== Plasmodium falciparum Male gametocyte surface protein P230p (PFS230P) ==

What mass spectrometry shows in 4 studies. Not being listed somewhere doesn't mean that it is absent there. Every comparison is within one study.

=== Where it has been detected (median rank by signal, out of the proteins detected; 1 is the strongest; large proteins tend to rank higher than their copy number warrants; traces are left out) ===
* stage V gametocytes  no. 510 of 2300 (1 study)
* ookinetes  no. 600 of 1400 (1 study)
* cultured cells  no. 2000 of 4100 (1 study)

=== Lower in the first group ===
* Plasmodium falciparum gametocytes in cultured human red blood cells; GD1 knockout vs wild type, day 5: 4.8x (n=5)
* Plasmodium falciparum IGP2 gametocytes in cultured human red blood cells; DPL deletion vs wild type, day 6: 7.1x (n=4)
* Plasmodium falciparum IGP2 gametocytes in cultured human red blood cells; DPL deletion vs wild type, day 9: 8.4x (n=4)
* Plasmodium falciparum IGP2 gametocytes in cultured human red blood cells; DPL deletion vs wild type, day 12: 10x (n=4)

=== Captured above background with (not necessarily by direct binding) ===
* anti-FLAG pull-downs from stage V gametocytes of Plasmodium falciparum NF54/iGP2; Pfs230-FLAG pull-down vs wild-type (untagged) pull-down: 4.3x (n=3)